**I79_002545 (Trifunctional enzyme subunit alpha, mitochondrial) in Cricetulus griseus**

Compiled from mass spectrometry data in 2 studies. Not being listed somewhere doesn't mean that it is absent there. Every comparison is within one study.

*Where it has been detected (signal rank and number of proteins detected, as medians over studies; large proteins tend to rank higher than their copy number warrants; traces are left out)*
  CHO cells	rank 300 of 1100 (1 study)

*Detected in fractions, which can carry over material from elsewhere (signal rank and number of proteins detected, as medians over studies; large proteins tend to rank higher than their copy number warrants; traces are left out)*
  CHO cells, subcellular fractions pooled	rank 180 of 4600 (1 study)

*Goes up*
  concentrated feed (hyperosmolality) vs control medium addition, day 6 — CHO DP-12 cells in fed-batch suspension culture, day 6 — 1.9-fold (n=4)
  concentrated feed (hyperosmolality) vs control medium addition, day 8 — CHO DP-12 cells in fed-batch suspension culture, day 8 — 1.8-fold (n=4)